Homo sapiens FAM107A – Actin-associated protein FAM107A [O95990]

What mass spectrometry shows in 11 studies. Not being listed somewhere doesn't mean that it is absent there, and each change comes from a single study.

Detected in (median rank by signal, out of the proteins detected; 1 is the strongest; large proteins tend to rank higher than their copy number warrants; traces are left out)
hippocampus | no. 2100 of 4200 (3 studies, 1700 to 2200)
perirhinal cortex | no. 2800 of 4900 (1 study)
CA1 region of hippocampus | no. 2900 of 5300 (1 study)
entorhinal cortex | no. 3000 of 4800 (1 study)
brain | no. 3300 of 5100 (3 studies, 2900 to 4400)
cerebral cortex | no. 3500 of 5600 (1 study)

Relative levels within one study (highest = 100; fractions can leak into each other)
HCC2157 cells 100, HCC1599 cells 94, MDA-MB-468 cells 61, SUM185PE cells 54, down to BT-549 cells 40

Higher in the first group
cultured human brain endothelial cells | interferon gamma vs untreated | 2.1x (n=3)
frontal cortex tissue homogenates from human donors | Alzheimer's disease (Braak 4-6) vs non-demented controls (Braak 0-3) | 1.9x (n=30)
frontal cortex tissue homogenates from human donors | cerebral amyloid angiopathy vs non-demented controls (Braak 0-3) | 2.9x (n=5)

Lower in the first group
left ventricular myocardium of adult women | non-peripartum cardiomyopathy vs healthy donors | 1.4x (n=4)